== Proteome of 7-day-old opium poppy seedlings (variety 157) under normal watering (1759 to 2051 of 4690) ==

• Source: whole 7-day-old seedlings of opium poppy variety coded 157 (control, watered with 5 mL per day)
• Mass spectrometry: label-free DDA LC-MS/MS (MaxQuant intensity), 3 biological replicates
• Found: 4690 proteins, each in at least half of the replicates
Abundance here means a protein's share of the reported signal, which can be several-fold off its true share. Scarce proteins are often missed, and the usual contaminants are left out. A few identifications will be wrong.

1759. SOUL heme-binding protein (C5167_003411)	41 ppm
1760. Thioredoxin domain-containing protein (C5167_034610)	41 ppm
1761. Protein FATTY ACID EXPORT 3, chloroplastic (C5167_045359)	41 ppm
1762. Ureidoglycolate hydrolase (C5167_020665)	41 ppm
1763. Glutathione peroxidase (C5167_047999)	41 ppm
1764. Peptide N-acetyl-beta-D-glucosaminyl asparaginase amidase A N-terminal domain-containing protein (C5167_036310)	41 ppm
1765. Suppressor of forked domain-containing protein (C5167_031984)	41 ppm
1766. Phospholipase D (C5167_037958)	41 ppm
1767. PRISE-like Rossmann-fold domain-containing protein (C5167_038139)	41 ppm
1768. Uncharacterized protein (C5167_020327)	41 ppm
1769. NEDD8-activating enzyme E1 catalytic subunit (C5167_014249)	40 ppm
1770. ABC1 domain-containing protein (C5167_008408)	40 ppm
1771. Beta-ketoacyl-[acyl-carrier-protein] synthase III (C5167_032212)	40 ppm
1772. G3BP-like protein (C5167_032092)	40 ppm
1773. UDP-N-acetylglucosamine pyrophosphorylase (C5167_008749)	40 ppm
1774. DJ-1/PfpI domain-containing protein (C5167_033282)	40 ppm
1775. Mitochondrial import inner membrane translocase subunit (C5167_047418)	40 ppm
1776. Malectin-like domain-containing protein (C5167_002100)	40 ppm
1777. Ribonuclease (C5167_006844)	40 ppm
1778. L-ascorbate peroxidase (C5167_023793)	40 ppm
1779. Pyruvate kinase (C5167_033373)	40 ppm
1780. Acylaminoacyl-peptidase (C5167_020170)	40 ppm
1781. RNA helicase (C5167_004956)	40 ppm
1782. HMA domain-containing protein (C5167_004872)	40 ppm
1783. Uncharacterized protein (C5167_018995)	40 ppm
1784. Trafficking protein particle complex subunit (C5167_013176)	40 ppm
1785. Mitochondrial glycoprotein (C5167_000177)	40 ppm
1786. aconitate hydratase (C5167_039277)	40 ppm
1787. Clu domain-containing protein (C5167_025640)	40 ppm
1788. 2Fe-2S ferredoxin-type domain-containing protein (C5167_019730)	40 ppm
1789. Serine/threonine-protein phosphatase (C5167_050692)	40 ppm
1790. Cyclase (C5167_038076)	40 ppm
1791. MORF/ORRM1/DAG-like MORF domain-containing protein (C5167_033387)	40 ppm
1792. Tyrosine--tRNA ligase (C5167_013337)	39 ppm
1793. Clustered mitochondria protein homolog (C5167_001628)	39 ppm
1794. 2-hydroxyacyl-CoA lyase (C5167_012523)	39 ppm
1795. Isocitrate dehydrogenase (C5167_011294)	39 ppm
1796. UDP-glucose 4-epimerase (C5167_048434)	39 ppm
1797. NAP1-related protein 2 (C5167_022555)	39 ppm
1798. Protein LOW PSII ACCUMULATION 2, chloroplastic (C5167_048785)	39 ppm
1799. Pectate_lyase_3 domain-containing protein (C5167_022193)	39 ppm
1800. Serine/threonine-protein phosphatase 2A 55 kDa regulatory subunit B (C5167_044123)	39 ppm
1801. Protein SPIRAL1-like 1 (C5167_022755)	39 ppm
1802. FHA domain-containing protein (C5167_046124)	39 ppm
1803. Vps53_N domain-containing protein (C5167_011665)	39 ppm
1804. Uncharacterized protein (C5167_021711)	39 ppm
1805. Uncharacterized protein (C5167_048845)	39 ppm
1806. Exocyst complex component Sec6 (C5167_017672)	39 ppm
1807. GOLD domain-containing protein (C5167_018978)	39 ppm
1808. Methyltransf_11 domain-containing protein (C5167_018362)	38 ppm
1809. Dirigent protein (C5167_003407)	38 ppm
1810. Methyltransf_11 domain-containing protein (C5167_044178)	38 ppm
1811. Tudor domain-containing protein (C5167_019417)	38 ppm
1812. Nudix hydrolase domain-containing protein (C5167_012814)	38 ppm
1813. non-specific serine/threonine protein kinase (C5167_034980)	38 ppm
1814. Clp R domain-containing protein (C5167_051192)	38 ppm
1815. MIF4G domain-containing protein (C5167_020910)	38 ppm
1816. Cupin type-1 domain-containing protein (C5167_011661)	38 ppm
1817. Major facilitator superfamily domain-containing protein 5 (C5167_049316)	38 ppm
1818. Pectinesterase (C5167_047564)	38 ppm
1819. Polyadenylate-binding protein (C5167_008494)	38 ppm
1820. ArsA/GET3 Anion-transporting ATPase-like domain-containing protein (C5167_048237)	38 ppm
1821. S4 RNA-binding domain-containing protein (C5167_034204)	38 ppm
1822. Translocon-associated protein subunit beta (C5167_006740)	38 ppm
1823. Arf-GAP domain-containing protein (C5167_038313)	38 ppm
1824. OBG-type G domain-containing protein (C5167_014147)	38 ppm
1825. SUI1 domain-containing protein (C5167_019155)	38 ppm
1826. Uncharacterized protein (C5167_008128)	38 ppm
1827. ATP-dependent Clp protease proteolytic subunit (C5167_021390)	38 ppm
1828. SOUL heme-binding protein (C5167_025814)	38 ppm
1829. Ribosomal_L18e/L15P domain-containing protein (C5167_043758)	38 ppm
1830. LIM zinc-binding domain-containing protein (C5167_034546)	38 ppm
1831. Protein kinase domain-containing protein (C5167_013882)	38 ppm
1832. PPM-type phosphatase domain-containing protein (C5167_015510)	37 ppm
1833. Ubiquitin carboxyl-terminal hydrolase (C5167_032536)	37 ppm
1834. RRM domain-containing protein (C5167_032356)	37 ppm
1835. Carotenoid cleavage dioxygenase 4 (C5167_005551)	37 ppm
1836. Phospho-2-dehydro-3-deoxyheptonate aldolase (C5167_041046)	37 ppm
1837. DNA helicase (C5167_047397)	37 ppm
1838. Peptidyl-prolyl cis-trans isomerase (C5167_001856)	37 ppm
1839. Proton pump-interactor 1 (C5167_039478)	37 ppm
1840. ABC transporter domain-containing protein (C5167_020215)	37 ppm
1841. Preprotein translocase subunit SECE1 (C5167_023725)	37 ppm
1842. AAA domain-containing protein (C5167_041169)	37 ppm
1843. 3-ketoacyl-CoA synthase (C5167_022907)	37 ppm
1844. AAI domain-containing protein (C5167_034875)	37 ppm
1845. Protein DCL, chloroplastic (C5167_038606)	37 ppm
1846. Puromycin-sensitive aminopeptidase (C5167_018040)	37 ppm
1847. Bet_v_1 domain-containing protein (C5167_034663)	37 ppm
1848. Uncharacterized protein (C5167_022116)	37 ppm
1849. Protein TPLATE (C5167_050117)	37 ppm
1850. Allene oxide synthase (C5167_014065)	37 ppm
1851. Transmembrane 9 superfamily member (C5167_009676)	37 ppm
1852. FAD-binding FR-type domain-containing protein (C5167_005420)	37 ppm
1853. Lipase_GDSL domain-containing protein (C5167_015042)	37 ppm
1854. M20_dimer domain-containing protein (C5167_008504)	37 ppm
1855. PAP_fibrillin domain-containing protein (C5167_023592)	37 ppm
1856. Aminopeptidase (C5167_021164)	36 ppm
1857. W2 domain-containing protein (C5167_001517)	36 ppm
1858. ATP-dependent Clp protease proteolytic subunit (C5167_033490)	36 ppm
1859. Purple acid phosphatase (C5167_020963)	36 ppm
1860. Exocyst subunit Exo70 family protein (C5167_046921)	36 ppm
1861. NEDD8-activating enzyme E1 regulatory subunit (C5167_039287)	36 ppm
1862. Ubiquitin carboxyl-terminal hydrolase (C5167_044112)	36 ppm
1863. Pectate lyase (C5167_050086)	36 ppm
1864. EGF-like domain-containing protein (C5167_051175)	36 ppm
1865. Pectin acetylesterase (C5167_017267)	36 ppm
1866. DUF3007 family protein (C5167_001564)	36 ppm
1867. PI31_Prot_N domain-containing protein (C5167_002650)	36 ppm
1868. Oxidored_q6 domain-containing protein (C5167_025372)	36 ppm
1869. Tocopherol cyclase (C5167_018720)	36 ppm
1870. Uncharacterized protein (C5167_044355)	36 ppm
1871. Phosphoglucomutase (alpha-D-glucose-1,6-bisphosphate-dependent) (C5167_005560)	36 ppm
1872. Phosphoribulokinase/uridine kinase domain-containing protein (C5167_019582)	36 ppm
1873. t-SNARE coiled-coil homology domain-containing protein (C5167_001296)	36 ppm
1874. Small nuclear ribonucleoprotein Sm D3 (C5167_011040)	36 ppm
1875. Adenine phosphoribosyltransferase (C5167_013534)	36 ppm
1876. Peptidase A1 domain-containing protein (C5167_024290)	36 ppm
1877. MBD domain-containing protein (C5167_012677)	36 ppm
1878. Cupin type-1 domain-containing protein (C5167_001017)	36 ppm
1879. Uncharacterized protein (C5167_018846)	36 ppm
1880. Peroxin-14 (C5167_035202)	36 ppm
1881. Lactoylglutathione lyase (C5167_001531)	35 ppm
1882. Fe-S cluster assembly protein SufD (C5167_022637)	35 ppm
1883. Bulb-type lectin domain-containing protein (C5167_046629)	35 ppm
1884. Plasma membrane ATPase (C5167_022488)	35 ppm
1885. 1,2-dihydroxy-3-keto-5-methylthiopentene dioxygenase (C5167_051177)	35 ppm
1886. Tobamovirus multiplication protein 2A (C5167_032419)	35 ppm
1887. Uncharacterized protein (C5167_011053)	35 ppm
1888. CTP_transf_like domain-containing protein (C5167_041204)	35 ppm
1889. Ferredoxin-thioredoxin reductase, catalytic chain (C5167_042373)	35 ppm
1890. AIR carboxylase (C5167_038635)	35 ppm
1891. MPN domain-containing protein (C5167_034327)	35 ppm
1892. tRNA_edit domain-containing protein (C5167_013080)	35 ppm
1893. Xaa-Pro aminopeptidase P (C5167_014295)	35 ppm
1894. Formate dehydrogenase, mitochondrial (C5167_015652)	35 ppm
1895. Nudix hydrolase domain-containing protein (C5167_002821)	35 ppm
1896. Peroxidase (C5167_014093)	35 ppm
1897. alpha-glucosidase (C5167_037474)	35 ppm
1898. X8 domain-containing protein (C5167_005809)	35 ppm
1899. ATP synthase protein MI25 (C5167_039510)	35 ppm
1900. AP-4 complex subunit epsilon (C5167_023848)	35 ppm
1901. Uncharacterized protein (C5167_013433)	35 ppm
1902. Uncharacterized protein (C5167_001224)	35 ppm
1903. Secretory carrier-associated membrane protein (C5167_032705)	34 ppm
1904. UBA domain-containing protein (C5167_015217)	34 ppm
1905. RRM domain-containing protein (C5167_048329)	34 ppm
1906. Uncharacterized protein (C5167_034808)	34 ppm
1907. Cytochrome b (C5167_037213)	34 ppm
1908. NADH dehydrogenase [ubiquinone] iron-sulfur protein 3 (C5167_015199)	34 ppm
1909. Epimerase domain-containing protein (C5167_024468)	34 ppm
1910. N-acyl-L-amino-acid amidohydrolase (C5167_011131)	34 ppm
1911. Tryptophanyl-tRNA synthetase (C5167_015489)	34 ppm
1912. MaoC-like domain-containing protein (C5167_010550)	34 ppm
1913. NADPH--cytochrome P450 reductase (C5167_034284)	34 ppm
1914. AT1G65230-like protein (C5167_015153)	34 ppm
1915. Carbohydrate-binding-like fold protein (C5167_015063)	34 ppm
1916. WD_REPEATS_REGION domain-containing protein (C5167_018806)	34 ppm
1917. Dihydroorotate dehydrogenase (quinone), mitochondrial (C5167_001695)	34 ppm
1918. Plasma membrane ATPase (C5167_031738)	34 ppm
1919. Clu domain-containing protein (C5167_035629)	34 ppm
1920. RF_PROK_I domain-containing protein (C5167_014389)	34 ppm
1921. V-type proton ATPase subunit G (C5167_001077)	34 ppm
1922. Smr domain-containing protein (C5167_018996)	34 ppm
1923. DNA replication licensing factor MCM7 (MCM7)	34 ppm
1924. Uncharacterized protein (C5167_000081)	34 ppm
1925. RRM domain-containing protein (C5167_036700)	34 ppm
1926. Glutathione transferase (C5167_010792)	34 ppm
1927. Quinolinate synthase (C5167_034513)	34 ppm
1928. AAI domain-containing protein (C5167_023730)	34 ppm
1929. Pectinesterase (C5167_011085)	34 ppm
1930. Ozone-responsive stress related protein (C5167_019424)	34 ppm
1931. Glutathione transferase (C5167_036546)	34 ppm
1932. Rhodanese domain-containing protein (C5167_019265)	33 ppm
1933. Tetratricopeptide repeat-like domain-containing protein (C5167_015151)	33 ppm
1934. Peptidylprolyl isomerase (C5167_017679)	33 ppm
1935. Glutaredoxin domain-containing protein (C5167_001620)	33 ppm
1936. t-SNARE coiled-coil homology domain-containing protein (C5167_050017)	33 ppm
1937. TatD related DNase (C5167_045470)	33 ppm
1938. Protein kinase domain-containing protein (C5167_047450)	33 ppm
1939. TOG domain-containing protein (C5167_000054)	33 ppm
1940. FAD_binding_3 domain-containing protein (C5167_032342)	33 ppm
1941. LRRNT_2 domain-containing protein (C5167_035056)	33 ppm
1942. CP12 domain-containing protein (C5167_013650)	33 ppm
1943. Piwi domain-containing protein (C5167_038321)	33 ppm
1944. Uncharacterized protein (C5167_041118)	33 ppm
1945. Uncharacterized protein (C5167_014173)	33 ppm
1946. Peroxiredoxin (C5167_017185)	33 ppm
1947. non-specific serine/threonine protein kinase (C5167_019125)	33 ppm
1948. 18 kDa Sin3-associated polypeptide (C5167_048579)	33 ppm
1949. Cupin type-1 domain-containing protein (C5167_031669)	33 ppm
1950. Actin (C5167_008820)	33 ppm
1951. Potassium transporter (C5167_022161)	33 ppm
1952. 50S ribosomal protein 5, chloroplastic (C5167_001569)	33 ppm
1953. Heat shock factor binding protein (C5167_012154)	33 ppm
1954. Aminotran_1_2 domain-containing protein (C5167_032062)	33 ppm
1955. Uncharacterized protein (C5167_042932)	33 ppm
1956. Phenylalanine ammonia-lyase (C5167_001096)	33 ppm
1957. RRM domain-containing protein (C5167_025881)	33 ppm
1958. Alpha-galactosidase (C5167_034733)	33 ppm
1959. MHD domain-containing protein (C5167_038576)	33 ppm
1960. COP9 signalosome complex subunit 4 (C5167_038502)	32 ppm
1961. Geranylgeranyl pyrophosphate synthase (C5167_016968)	32 ppm
1962. Tudor domain-containing protein (C5167_003645)	32 ppm
1963. AIR9-like A9 domain-containing protein (C5167_011531)	32 ppm
1964. Glutamine amidotransferase (C5167_004334)	32 ppm
1965. Uncharacterized protein (C5167_011506)	32 ppm
1966. Gamma-soluble NSF attachment protein (C5167_037298)	32 ppm
1967. L-ascorbate oxidase (C5167_010539)	32 ppm
1968. Cytochrome b5 heme-binding domain-containing protein (C5167_022768)	32 ppm
1969. heme oxygenase (biliverdin-producing) (C5167_012645)	32 ppm
1970. 5-deoxynucleotidase (C5167_033446)	32 ppm
1971. Uncharacterized protein (C5167_019214)	32 ppm
1972. DUF4057 domain-containing protein (C5167_017739)	32 ppm
1973. Caprin-1 dimerization domain-containing protein (C5167_042558)	32 ppm
1974. UDP-arabinopyranose mutase (C5167_007039)	32 ppm
1975. 7-dehydrocholesterol reductase (C5167_015626)	32 ppm
1976. Secretory carrier-associated membrane protein (C5167_009160)	32 ppm
1977. Pyridoxal phosphate homeostasis protein (C5167_039124)	32 ppm
1978. ATP-dependent 6-phosphofructokinase (PFK)	32 ppm
1979. K Homology domain-containing protein (C5167_033699)	32 ppm
1980. RRM domain-containing protein (C5167_024130)	32 ppm
1981. DUF760 domain-containing protein (C5167_038653)	32 ppm
1982. SGL domain-containing protein (C5167_017105)	32 ppm
1983. LigB domain-containing protein (C5167_048889)	32 ppm
1984. TOG domain-containing protein (C5167_023352)	32 ppm
1985. Glycine-rich protein (C5167_009163)	32 ppm
1986. RRM domain-containing protein (C5167_035114)	32 ppm
1987. Inositol-1-monophosphatase (C5167_040084)	32 ppm
1988. J domain-containing protein (C5167_002248)	32 ppm
1989. TrmE-type G domain-containing protein (C5167_017699)	32 ppm
1990. Pyr_redox_2 domain-containing protein (C5167_002280)	32 ppm
1991. Uncharacterized protein (C5167_037825)	32 ppm
1992. NADP-dependent oxidoreductase domain-containing protein (C5167_014643)	32 ppm
1993. AAI domain-containing protein (C5167_044289)	32 ppm
1994. DNA helicase (C5167_039793)	32 ppm
1995. Dihydrolipoamide acetyltransferase component of pyruvate dehydrogenase complex (C5167_009764)	32 ppm
1996. Peroxisomal membrane protein 11C (C5167_006291)	32 ppm
1997. TPX2 domain-containing protein (C5167_002028)	32 ppm
1998. WD_REPEATS_REGION domain-containing protein (C5167_038511)	32 ppm
1999. PKS_ER domain-containing protein (C5167_038593)	31 ppm
2000. 1,4-dihydroxy-2-naphthoyl-CoA synthase (C5167_014206)	31 ppm
2001. Protein kinase domain-containing protein (C5167_005705)	31 ppm
2002. MSP domain-containing protein (C5167_032314)	31 ppm
2003. Fn3_like domain-containing protein (C5167_008436)	31 ppm
2004. Uncharacterized protein (C5167_010626)	31 ppm
2005. DNA-directed RNA polymerase (C5167_010783)	31 ppm
2006. SAICAR synthetase (C5167_040332)	31 ppm
2007. Annexin (C5167_001750)	31 ppm
2008. 5'-nucleotidase (C5167_017221)	31 ppm
2009. Ribos_L4_asso_C domain-containing protein (C5167_049114)	31 ppm
2010. Selenoprotein H (C5167_034282)	31 ppm
2011. Endosulphine (C5167_005907)	31 ppm
2012. UTP-monosaccharide-1-phosphate uridylyltransferase (C5167_011385)	31 ppm
2013. M20_dimer domain-containing protein (C5167_037008)	31 ppm
2014. Nitronate monooxygenase domain-containing protein (C5167_044314)	31 ppm
2015. Cellulose synthase (C5167_013597)	31 ppm
2016. Uncharacterized protein (C5167_037893)	31 ppm
2017. Aldehyde oxidase GLOX (C5167_037722)	31 ppm
2018. PFK domain-containing protein (C5167_022598)	31 ppm
2019. Uncharacterized protein (C5167_039126)	31 ppm
2020. zf-Tim10_DDP domain-containing protein (C5167_002955)	31 ppm
2021. Nuclear matrix constituent protein 1-like protein (C5167_022558)	31 ppm
2022. Peptidylprolyl isomerase (C5167_038004)	31 ppm
2023. Seryl-tRNA synthetase (C5167_049419)	31 ppm
2024. COP9 signalosome complex subunit 6 (C5167_049794)	31 ppm
2025. Lipase_GDSL domain-containing protein (C5167_046387)	31 ppm
2026. N-acetyltransferase domain-containing protein (C5167_001201)	31 ppm
2027. Aldehyde dehydrogenase (C5167_013274)	31 ppm
2028. Proteasome activator complex subunit 4 C-terminal domain-containing protein (C5167_019488)	31 ppm
2029. Myosin motor domain-containing protein (C5167_017963)	31 ppm
2030. Diphosphomevalonate decarboxylase (C5167_046831)	31 ppm
2031. Rhodanese domain-containing protein (C5167_008879)	31 ppm
2032. Peroxidase (C5167_024494)	31 ppm
2033. Uncharacterized protein (C5167_046392)	31 ppm
2034. TPR_REGION domain-containing protein (C5167_002044)	31 ppm
2035. Uncharacterized protein (C5167_006637)	30 ppm
2036. Salutaridine reductase (C5167_036420)	30 ppm
2037. Uncharacterized protein (C5167_048429)	30 ppm
2038. Cystatin domain-containing protein (C5167_040123)	30 ppm
2039. PRA1 family protein (C5167_023936)	30 ppm
2040. Coatomer subunit beta (C5167_034422)	30 ppm
2041. Glycylpeptide N-tetradecanoyltransferase (C5167_031467)	30 ppm
2042. PKS_ER domain-containing protein (C5167_032502)	30 ppm
2043. Peptidase M16 N-terminal domain-containing protein (C5167_024596)	30 ppm
2044. Helicase ATP-binding domain-containing protein (C5167_032397)	30 ppm
2045. Phosphoenolpyruvate carboxylase (C5167_021127)	30 ppm
2046. Signal peptidase complex subunit 2 (C5167_002553)	30 ppm
2047. 40S ribosomal protein S26 (C5167_036784)	30 ppm
2048. 1-deoxy-D-xylulose-5-phosphate synthase (C5167_043845)	30 ppm
2049. Trigger factor ribosome-binding bacterial domain-containing protein (C5167_019268)	30 ppm
2050. AB hydrolase-1 domain-containing protein (C5167_047896)	30 ppm
2051. 6-phosphogluconate dehydrogenase, decarboxylating (C5167_005715)	30 ppm